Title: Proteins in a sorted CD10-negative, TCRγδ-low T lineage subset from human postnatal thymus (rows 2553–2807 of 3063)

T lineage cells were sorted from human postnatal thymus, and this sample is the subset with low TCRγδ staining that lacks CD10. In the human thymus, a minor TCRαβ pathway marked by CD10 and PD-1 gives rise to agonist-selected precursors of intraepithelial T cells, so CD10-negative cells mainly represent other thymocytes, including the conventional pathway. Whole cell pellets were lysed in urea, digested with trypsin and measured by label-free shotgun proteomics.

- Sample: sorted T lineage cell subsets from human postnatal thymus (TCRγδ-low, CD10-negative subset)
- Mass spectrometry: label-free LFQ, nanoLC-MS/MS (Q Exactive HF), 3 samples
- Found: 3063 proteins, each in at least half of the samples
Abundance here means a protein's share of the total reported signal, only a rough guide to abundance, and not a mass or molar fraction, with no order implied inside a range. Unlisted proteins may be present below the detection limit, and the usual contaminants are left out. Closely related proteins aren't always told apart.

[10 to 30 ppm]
- AAMP, Angio-associated migratory cell protein [Q13685]
- ABCF2, ATP-binding cassette sub-family F member 2 [Q9UG63]
- ACOT13, Acyl-coenzyme A thioesterase 13 [Q9NPJ3]
- ACOT9, Acyl-coenzyme A thioesterase 9, mitochondrial [Q9Y305]
- ACYP2, Acylphosphatase-2 [P14621]
- ADA2, Adenosine deaminase 2 [Q9NZK5]
- AK3, GTP:AMP phosphotransferase AK3, mitochondrial [Q9UIJ7]
- ANKHD1, Ankyrin repeat and KH domain-containing protein 1 [Q8IWZ3]
- AP2S1, AP-2 complex subunit sigma [P53680]
- APOOL, MICOS complex subunit MIC27 [Q6UXV4]
- ARAP1, Arf-GAP with Rho-GAP domain, ANK repeat and PH domain-containing protein 1 [Q96P48]
- ARFGAP3, ADP-ribosylation factor GTPase-activating protein 3 [Q9NP61]
- ARHGAP9, Rho GTPase-activating protein 9 [Q9BRR9]
- ARID1B, AT-rich interactive domain-containing protein 1B [Q8NFD5]
- ARID4B, AT-rich interactive domain-containing protein 4B [Q4LE39]
- ATE1, Arginyl-tRNA--protein transferase 1 [O95260]
- BABAM1, BRISC and BRCA1-A complex member 1 [Q9NWV8]
- BAG1, BAG family molecular chaperone regulator 1 [Q99933]
- BASP1, Brain acid soluble protein 1 [P80723]
- BCL10, B-cell lymphoma/leukemia 10 [O95999]
- BCL2L13, Bcl-2-like protein 13 [Q9BXK5]
- BYSL, Bystin [Q13895]
- C12orf57, Protein C10 [Q99622]
- CARD16, Caspase recruitment domain-containing protein 16 [Q5EG05]
- CASP1, Caspase-1 [P29466]
- CCDC9, Coiled-coil domain-containing protein 9 [Q9Y3X0]
- CD6, T-cell differentiation antigen CD6 [P30203]
- CD8B/CD8B2, T-cell surface glycoprotein CD8 beta chain [P10966]
- CELF1, CUGBP Elav-like family member 1 [Q92879]
- CHD2, Chromodomain-helicase-DNA-binding protein 2 [O14647]
- CIAO1, Probable cytosolic iron-sulfur protein assembly protein CIAO1 [O76071]
- CLPTM1L, Lipid scramblase CLPTM1L [Q96KA5]
- CMPK2, UMP-CMP kinase 2, mitochondrial [Q5EBM0]
- CNOT2, CCR4-NOT transcription complex subunit 2 [Q9NZN8]
- COMMD1, COMM domain-containing protein 1 [Q8N668]
- COX7A2L, Cytochrome c oxidase subunit 7A2-like, mitochondrial [O14548]
- CTDP1, RNA polymerase II subunit A C-terminal domain phosphatase [Q9Y5B0]
- CUX1, Homeobox protein cut-like 1 [P39880]
- CYFIP1, Cytoplasmic FMR1-interacting protein 1 [Q7L576]
- DNAJA3, DnaJ homolog subfamily A member 3, mitochondrial [Q96EY1]
- DNASE2, Deoxyribonuclease-2-alpha [O00115]
- EDC3, Enhancer of mRNA-decapping protein 3 [Q96F86]
- EEA1, Early endosome antigen 1 [Q15075]
- EIF2B2, Translation initiation factor eIF2B subunit beta [P49770]
- EIF2B3, Translation initiation factor eIF2B subunit gamma [Q9NR50]
- EIF2B4, Translation initiation factor eIF2B subunit delta [Q9UI10]
- EP300, Histone acetyltransferase p300 [Q09472]
- EXOSC3, Exosome complex component RRP40 [Q9NQT5]
- FDXR, NADPH:adrenodoxin oxidoreductase, mitochondrial [P22570]
- FHL1, Four and a half LIM domains protein 1 [Q13642]
- FMR1, Fragile X messenger ribonucleoprotein 1 [Q06787]
- FRYL, Protein furry homolog-like [O94915]
- FYN, Tyrosine-protein kinase Fyn [P06241]
- FYTTD1, UAP56-interacting factor [Q96QD9]
- GALE, UDP-glucose 4-epimerase [Q14376]
- GFPT1, Glutamine--fructose-6-phosphate aminotransferase [isomerizing] 1 [Q06210]
- GID8, Glucose-induced degradation protein 8 homolog [Q9NWU2]
- GNG4, Guanine nucleotide-binding protein G(I)/G(S)/G(O) subunit gamma-4 [P50150]
- GOLGA2, Golgin subfamily A member 2 [Q08379]
- GOLPH3, Golgi phosphoprotein 3 [Q9H4A6]
- GRIPAP1, GRIP1-associated protein 1 [Q4V328]
- GRN, Progranulin [P28799]
- GTF2A2, Transcription initiation factor IIA subunit 2 [P52657]
- GTF3C3, General transcription factor 3C polypeptide 3 [Q9Y5Q9]
- GZMK, Granzyme K [P49863]
- HIRIP3, HIRA-interacting protein 3 [Q9BW71]
- HSBP1, Heat shock factor-binding protein 1 [O75506]
- HSD17B11, Estradiol 17-beta-dehydrogenase 11 [Q8NBQ5]
- IDNK, Probable gluconokinase [Q5T6J7]
- ING5, Inhibitor of growth protein 5 [Q8WYH8]
- INTS11, Integrator complex subunit 11 [Q5TA45]
- INTS14, Integrator complex subunit 14 [Q96SY0]
- IRF2, Interferon regulatory factor 2 [P14316]
- ISCA2, Iron-sulfur cluster assembly 2 homolog, mitochondrial [Q86U28]
- ITGA4, Integrin alpha-4 [P13612]
- ITPRIP, Inositol 1,4,5-trisphosphate receptor-interacting protein [Q8IWB1]
- JAK1, Tyrosine-protein kinase JAK1 [P23458]
- KAT7, Histone acetyltransferase KAT7 [O95251]
- KLC4, Kinesin light chain 4 [Q9NSK0]
- KYAT3, Kynurenine--oxoglutarate transaminase 3 [Q6YP21]
- LAMTOR2, Ragulator complex protein LAMTOR2 [Q9Y2Q5]
- LCMT1, Leucine carboxyl methyltransferase 1 [Q9UIC8]
- LGALS3BP, Galectin-3-binding protein [Q08380]
- LIME1, Lck-interacting transmembrane adapter 1 [Q9H400]
- LUZP1, Leucine zipper protein 1 [Q86V48]
- LXN, Latexin [Q9BS40]
- MAGED2, Melanoma-associated antigen D2 [Q9UNF1]
- MAN2B1, Lysosomal alpha-mannosidase [O00754]
- MAU2, MAU2 chromatid cohesion factor homolog [Q9Y6X3]
- MIOS, GATOR2 complex protein MIOS [Q9NXC5]
- MMAA, Methylmalonic aciduria type A protein, mitochondrial [Q8IVH4]
- MME, Neprilysin [P08473]
- MORC3, MORC family CW-type zinc finger protein 3 [Q14149]
- MPC2, Mitochondrial pyruvate carrier 2 [O95563]
- MPDU1, Mannose-P-dolichol utilization defect 1 protein [O75352]
- MPHOSPH8, M-phase phosphoprotein 8 [Q99549]
- MRI1, Methylthioribose-1-phosphate isomerase [Q9BV20]
- MRPL47, Large ribosomal subunit protein uL29m [Q9HD33]
- MYEF2, Myelin expression factor 2 [Q9P2K5]
- NDUFB6, NADH dehydrogenase [ubiquinone] 1 beta subcomplex subunit 6 [O95139]
- NDUFB7, NADH dehydrogenase [ubiquinone] 1 beta subcomplex subunit 7 [P17568]
- NMT2, Glycylpeptide N-tetradecanoyltransferase 2 [O60551]
- NOC3L, Nucleolar complex protein 3 homolog [Q8WTT2]
- NOC4L, Nucleolar complex protein 4 homolog [Q9BVI4]
- NOL9, Polynucleotide 5'-hydroxyl-kinase NOL9 [Q5SY16]
- NOP9, Nucleolar protein 9 [Q86U38]
- NTMT1, N-terminal Xaa-Pro-Lys N-methyltransferase 1 [Q9BV86]
- NUDT4B/NUDT11/NUDT10/…, Diphosphoinositol polyphosphate phosphohydrolase NUDT4B [A0A024RBG1]
- OSTC, Oligosaccharyltransferase complex subunit OSTC [Q9NRP0]
- OTUD6B, Deubiquitinase OTUD6B [Q8N6M0]
- PAIP2, Polyadenylate-binding protein-interacting protein 2 [Q9BPZ3]
- PCNT, Pericentrin [O95613]
- PCYOX1, Prenylcysteine oxidase 1 [Q9UHG3]
- PGGHG, Protein-glucosylgalactosylhydroxylysine glucosidase [Q32M88]
- PHF3, PHD finger protein 3 [Q92576]
- PNKP, Bifunctional polynucleotide phosphatase/kinase [Q96T60]
- POLR2L, DNA-directed RNA polymerases I, II, and III subunit RPABC5 [P62875]
- PPP2R5E, Serine/threonine-protein phosphatase 2A 56 kDa regulatory subunit epsilon isoform [Q16537]
- PPP4R1, Serine/threonine-protein phosphatase 4 regulatory subunit 1 [Q8TF05]
- PRCC, Proline-rich protein PRCC [Q92733]
- PRKAR1B, cAMP-dependent protein kinase type I-beta regulatory subunit [P31321]
- PSMG1, Proteasome assembly chaperone 1 [O95456]
- PTDSS1, Phosphatidylserine synthase 1 [P48651]
- PURA, Transcriptional activator protein Pur-alpha [Q00577]
- RABGGTA, Geranylgeranyl transferase type-2 subunit alpha [Q92696]
- RABL6, Rab-like protein 6 [Q3YEC7]
- RANBP9, Ran-binding protein 9 [Q96S59]
- RB1, Retinoblastoma-associated protein [P06400]
- RBM12B, RNA-binding protein 12B [Q8IXT5]
- RBM34, RNA-binding protein 34 [P42696]
- RBMXL1, RNA binding motif protein, X-linked-like-1 [Q96E39]
- RDH11, Retinol dehydrogenase 11 [Q8TC12]
- REPS1, RalBP1-associated Eps domain-containing protein 1 [Q96D71]
- RIN3, Ras and Rab interactor 3 [Q8TB24]
- RIOX1, Ribosomal oxygenase 1 [Q9H6W3]
- RRAS2, Ras-related protein R-Ras2 [P62070]
- RRP8, Ribosomal RNA-processing protein 8 [O43159]
- RSRC2, Arginine/serine-rich coiled-coil protein 2 [Q7L4I2]
- RWDD1, RWD domain-containing protein 1 [Q9H446]
- S100A10, Protein S100-A10 [P60903]
- SCAF8, SR-related and CTD-associated factor 8 [Q9UPN6]
- SENP7, Sentrin-specific protease 7 [Q9BQF6]
- SERPINB6, Serpin B6 [P35237]
- SETMAR, Histone-lysine N-methyltransferase SETMAR [Q53H47]
- SFXN2, Sideroflexin-2 [Q96NB2]
- SIRPG, Signal-regulatory protein gamma [Q9P1W8]
- SIT1, Signaling threshold-regulating transmembrane adapter 1 [Q9Y3P8]
- SLC12A6, Solute carrier family 12 member 6 [Q9UHW9]
- SP110, Sp110 nuclear body protein [Q9HB58]
- SQSTM1, Sequestosome-1 [Q13501]
- STAMBP, STAM-binding protein [O95630]
- STAU2, Double-stranded RNA-binding protein Staufen homolog 2 [Q9NUL3]
- STRN4, Striatin-4 [Q9NRL3]
- STX7, Syntaxin-7 [O15400]
- TAF7, Transcription initiation factor TFIID subunit 7 [Q15545]
- TDP1, Tyrosyl-DNA phosphodiesterase 1 [Q9NUW8]
- TIGAR, Fructose-2,6-bisphosphatase TIGAR [Q9NQ88]
- TIMM23/TIMM23B, Mitochondrial import inner membrane translocase subunit Tim23 [O14925]
- TMCO1, Calcium load-activated calcium channel [Q9UM00]
- TMEM263, Transmembrane protein 263 [Q8WUH6]
- TNFAIP8L2, Tumor necrosis factor alpha-induced protein 8-like protein 2 [Q6P589]
- TPD52, Tumor protein D52 [P55327]
- TRAFD1, TRAF-type zinc finger domain-containing protein 1 [O14545]
- TXNDC9, Thioredoxin domain-containing protein 9 [O14530]
- TYMP, Thymidine phosphorylase [P19971]
- UBE2O, (E3-independent) E2 ubiquitin-conjugating enzyme [Q9C0C9]
- UBQLN2, Ubiquilin-2 [Q9UHD9]
- USF2/USF1, Upstream stimulatory factor 2 [Q15853]
- USP10, Ubiquitin carboxyl-terminal hydrolase 10 [Q14694]
- UTP15, U3 small nucleolar RNA-associated protein 15 homolog [Q8TED0]
- UTRN, Utrophin [P46939]
- VAC14, Protein VAC14 homolog [Q08AM6]
- VPS18, Vacuolar protein sorting-associated protein 18 homolog [Q9P253]
- WAC, WW domain-containing adapter protein with coiled-coil [Q9BTA9]
- WASHC2C/WASHC2A, WASH complex subunit 2C [Q9Y4E1]
- WBP2, WW domain-binding protein 2 [Q969T9]
- WDR36, WD repeat-containing protein 36 [Q8NI36]
- WDR70, WD repeat-containing protein 70 [Q9NW82]
- XPOT, Exportin-T [O43592]
- ZNF346, Zinc finger protein 346 [Q9UL40]
- ZPR1, Zinc finger protein ZPR1 [O75312]

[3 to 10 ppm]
- AAAS, Aladin [Q9NRG9]
- AKNA, Microtubule organization protein AKNA [Q7Z591]
- ARL8A, ADP-ribosylation factor-like protein 8A [Q96BM9]
- ATG5, Autophagy protein 5 [Q9H1Y0]
- BCR, Breakpoint cluster region protein [P11274]
- BNIP1, Vesicle transport protein SEC20 [Q12981]
- BTAF1, TATA-binding protein-associated factor 172 [O14981]
- C17orf75, Protein Njmu-R1 [Q9HAS0]
- CCDC22, Coiled-coil domain-containing protein 22 [O60826]
- CCDC88B, Coiled-coil domain-containing protein 88B [A6NC98]
- CCDC90B, Coiled-coil domain-containing protein 90B, mitochondrial [Q9GZT6]
- CCNK, Cyclin-K [O75909]
- CNOT10, CCR4-NOT transcription complex subunit 10 [Q9H9A5]
- CNTRL, Centriolin [Q7Z7A1]
- COMMD2, COMM domain-containing protein 2 [Q86X83]
- CWC22, Pre-mRNA-splicing factor CWC22 homolog [Q9HCG8]
- DARS2, Aspartate--tRNA ligase, mitochondrial [Q6PI48]
- DGLUCY, D-glutamate cyclase, mitochondrial [Q7Z3D6]
- DHX30, ATP-dependent RNA helicase DHX30 [Q7L2E3]
- DMAP1, DNA methyltransferase 1-associated protein 1 [Q9NPF5]
- DNAJC17, DnaJ homolog subfamily C member 17 [Q9NVM6]
- E2F4, Transcription factor E2F4 [Q16254]
- ECPAS, Proteasome adapter and scaffold protein ECM29 [Q5VYK3]
- EIF4E2, Eukaryotic translation initiation factor 4E type 2 [O60573]
- EXOC4, Exocyst complex component 4 [Q96A65]
- GBF1, Golgi-specific brefeldin A-resistance guanine nucleotide exchange factor 1 [Q92538]
- GPD2, Glycerol-3-phosphate dehydrogenase, mitochondrial [P43304]
- HDGFL3, Hepatoma-derived growth factor-related protein 3 [Q9Y3E1]
- HGH1, Protein HGH1 homolog [Q9BTY7]
- HSD17B8, (3R)-3-hydroxyacyl-CoA dehydrogenase [Q92506]
- HSPA13, Heat shock 70 kDa protein 13 [P48723]
- ILK, Scaffold protein ILK [Q13418]
- INTS1, Integrator complex subunit 1 [Q8N201]
- INTS2, Integrator complex subunit 2 [Q9H0H0]
- IPO11, Importin-11 [Q9UI26]
- ITPKB, Inositol-trisphosphate 3-kinase B [P27987]
- KCMF1, E3 ubiquitin-protein ligase KCMF1 [Q9P0J7]
- KMT2A, Histone-lysine N-methyltransferase 2A [Q03164]
- LRRFIP2, Leucine-rich repeat flightless-interacting protein 2 [Q9Y608]
- LUC7L, Putative RNA-binding protein Luc7-like 1 [Q9NQ29]
- MAP7D1, MAP7 domain-containing protein 1 [Q3KQU3]
- MCRIP1, Mapk-regulated corepressor-interacting protein 1 [C9JLW8]
- METTL16, RNA N(6)-adenosine-methyltransferase METTL16 [Q86W50]
- Mgu, Uroporphyrinogen-III synthase [P10746]
- NAT1, Arylamine N-acetyltransferase 1 [P18440]
- NCAPH, Condensin complex subunit 2 [Q15003]
- NFATC2, Nuclear factor of activated T-cells, cytoplasmic 2 [Q13469]
- NR3C1, Glucocorticoid receptor [P04150]
- NSUN5, 28S rRNA (cytosine-C(5))-methyltransferase [Q96P11]
- PAXBP1, PAX3- and PAX7-binding protein 1 [Q9Y5B6]
- PCYT2, Ethanolamine-phosphate cytidylyltransferase [Q99447]
- PDCD1, Programmed cell death protein 1 [Q15116]
- PIGK, GPI-anchor transamidase [Q92643]
- PIH1D1, PIH1 domain-containing protein 1 [Q9NWS0]
- PPIL2, RING-type E3 ubiquitin-protein ligase PPIL2 [Q13356]
- PRAF2, PRA1 family protein 2 [O60831]
- PRKAB1, 5'-AMP-activated protein kinase subunit beta-1 [Q9Y478]
- PRRC2A, Protein PRRC2A [P48634]
- PSMB5, Proteasome subunit beta type-5 [P28074]
- PTEN, Phosphatidylinositol 3,4,5-trisphosphate 3-phosphatase and dual-specificity protein phosphatase PTEN [P60484]
- RDH14, Retinol dehydrogenase 14 [Q9HBH5]
- RPAP3, RNA polymerase II-associated protein 3 [Q9H6T3]
- RRAGC/RRAGD, Ras-related GTP-binding protein C [Q9HB90]
- SMPD4, Sphingomyelin phosphodiesterase 4 [Q9NXE4]
- STEEP1, STING ER exit protein [Q9H5V9]
- SUGP2, SURP and G-patch domain-containing protein 2 [Q8IX01]
- TAB1, TGF-beta-activated kinase 1 and MAP3K7-binding protein 1 [Q15750]
- TBC1D13, TBC1 domain family member 13 [Q9NVG8]
- TRIAP1, TP53-regulated inhibitor of apoptosis 1 [O43715]
- UIMC1, BRCA1-A complex subunit RAP80 [Q96RL1]
- URM1, Ubiquitin-related modifier 1 [Q9BTM9]
- VTI1B, Vesicle transport through interaction with t-SNAREs homolog 1B [Q9UEU0]
- YEATS4, YEATS domain-containing protein 4 [O95619]
- ZNF148, Zinc finger protein 148 [Q9UQR1]